# Ubiquitin-fold modifier 1 (UFM1), Sus scrofa

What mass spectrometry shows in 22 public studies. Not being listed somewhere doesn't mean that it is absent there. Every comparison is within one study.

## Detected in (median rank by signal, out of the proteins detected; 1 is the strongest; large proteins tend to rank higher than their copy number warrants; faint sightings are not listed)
- pancreas | no. 170 of 6500 (2 studies, 130 to 210)
- pancreatic ductal organoids | no. 780 of 8300 (1 study)
- skeletal muscle | no. 350 of 780 (1 study)
- lung | no. 850 of 4200 (2 studies, 580 to 1100)
- lung | no. 890 of 4600 (1 study)
- liver | no. 810 of 3700 (2 studies, 540 to 1100)
- heart left ventricle | no. 870 of 3500 (1 study)
- longissimus dorsi muscle | no. 1200 of 5100 (1 study)
- jejunum | no. 650 of 1300 (1 study)
- distal colon | no. 1000 of 3200 (1 study)
- proximal colon | no. 1100 of 3500 (1 study)
- jejunum (Sus scrofa domesticus with Porcine epidemic diarrhea virus) | no. 740 of 1300 (1 study)
- heart | no. 1000 of 2400 (1 study)
- lung lower lobe | no. 1200 of 3200 (1 study)
- caudate nucleus | no. 1600 of 5100 (1 study)
- lung upper lobe | no. 1300 of 2900 (1 study)
- pituitary gland | no. 2000 of 6400 (1 study)
- airway leukocytes | no. 1300 of 2400 (1 study)
- cerebral cortex | no. 2100 of 4600 (1 study)
- endometrium | no. 2600 of 5100 (1 study)
- right ventricle | no. 2800 of 5000 (1 study)
- granulosa cells | no. 2200 of 3100 (1 study)
- left ventricle | no. 3000 of 5000 (1 study)
- left atrium | no. 3200 of 5200 (1 study)
- anterior pituitary cells | no. 3800 of 6400 (1 study)
- right atrium | no. 3500 of 5200 (1 study)

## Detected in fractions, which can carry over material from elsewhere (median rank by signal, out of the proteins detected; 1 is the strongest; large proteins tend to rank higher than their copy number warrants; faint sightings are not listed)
- kidney, cytosol | no. 350 of 1600 (1 study)

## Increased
- 6 months vs 0 months old, small-body Lijiang pigs, in longissimus dorsi muscle of small-body Lijiang pigs: 1.9x (n=3)